Title: tRNA U34 carboxymethyltransferase (cmoB) in Escherichia coli

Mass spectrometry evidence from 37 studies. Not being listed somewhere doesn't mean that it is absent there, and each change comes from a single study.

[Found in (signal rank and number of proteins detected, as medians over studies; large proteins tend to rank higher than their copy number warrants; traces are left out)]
• cultured cells (Escherichia coli with Escherichia virus T7) — no. 1100 of 2700 (1 study)
• cultured cells (Escherichia coli with Escherichia phage hildybeyeler) — no. 1300 of 2400 (1 study)
• cultured cells — no. 1200 of 2000 (34 studies, middle half 990 to 1300)
• biofilm — no. 1600 of 2500 (1 study)

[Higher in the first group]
• uropathogenic Escherichia coli CFT073 cells grown in MOPS glucose minimal medium | aerobic vs anaerobic growth, wild type | 1.6x (n=3)
• Escherichia coli K-12 MG1655 cultures | lon E240K suppressor vs rnpA49 parent, both at 40 C | 1.4x (n=2)
• Escherichia coli K-12 MG1655 cultures | 5x rnpA49 amplification vs rnpA49 parent, both at 40 C | 1.4x (n=2)

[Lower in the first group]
• Escherichia coli K-12 cells | norvaline added vs no addition, editing-deficient IleRS | 1.6x (n=4)
• Escherichia coli K-12 DH5α cells grown in M9LB medium | exponential phase vs lag phase | 1.4x (n=3)